Title: Bos taurus RPL27 – Large ribosomal subunit protein eL27 [P61356]

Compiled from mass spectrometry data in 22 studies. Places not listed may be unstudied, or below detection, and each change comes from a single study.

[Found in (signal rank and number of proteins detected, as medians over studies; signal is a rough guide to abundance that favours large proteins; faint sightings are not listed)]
  soft palate epithelial cells (Bos taurus with Foot-and-mouth disease virus): rank 160 of 2400 (1 study)
  granulosa cells: rank 230 of 4100 (1 study)
  submandibular gland: rank 200 of 3100 (1 study)
  anterior pituitary: rank 290 of 3800 (1 study)
  cumulus cells: rank 270 of 2100 (1 study)
  MDBK cells: rank 360 of 3100 (1 study)
  MDBK cells (Bos taurus with Caprine alphaherpesvirus 1): rank 360 of 3100 (1 study)
  endometrial epithelial cells: rank 270 of 1700 (1 study)
  blastocyst: rank 560 of 2200 (2 studies, 330 to 800)
  peripheral blood lymphocytes: rank 540 of 1900 (1 study)
  corpus luteum: rank 580 of 1700 (1 study)
  testis: rank 1000 of 4400 (1 study)
  kidney: rank 1200 of 5200 (1 study)
  rumen epithelium: rank 990 of 3000 (1 study)
  cerebral cortex: rank 840 of 1200 (1 study)
  arcuate nucleus: rank 2600 of 4300 (1 study)

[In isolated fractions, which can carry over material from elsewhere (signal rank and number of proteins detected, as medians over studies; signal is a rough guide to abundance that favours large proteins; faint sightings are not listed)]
  uterine fluid, extracellular vesicles: rank 200 of 1600 (2 studies, 160 to 230)
  liver, membranes: rank 270 of 1000 (1 study)
  rod outer segments, membranes: rank 850 of 2900 (1 study)

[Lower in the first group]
  corpus luteum of German Fleckvieh dairy cows; estrous cycle day 8-12 vs day 5-7: 1.9× (n=8)
  primary bovine myoblast lines derived from skeletal muscle and expanded in culture; conventional differentiation medium vs undifferentiated myoblasts in myoblast medium: 1.7× (n=2)

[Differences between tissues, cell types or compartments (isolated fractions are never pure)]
  insoluble fraction of lens cortex fiber cells from bovine lenses; outer cortex region 1 vs outer cortex region 2: 4.1× higher (n=4)
  soluble fraction of lens cortex fiber cells from bovine lenses; outer cortex region 1 vs outer cortex region 2: quantified only in OC1 (n=4)